# Felis catus SNX6 PX domain-containing protein [A0ABI7X929]

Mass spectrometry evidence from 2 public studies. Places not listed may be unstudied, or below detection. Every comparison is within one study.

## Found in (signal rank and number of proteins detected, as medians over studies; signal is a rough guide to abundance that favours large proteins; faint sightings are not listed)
  renal cortex: rank 560 of 2600 (1 study)
  renal medulla: rank 800 of 2400 (1 study)
  connective tissue: rank 760 of 1800 (1 study)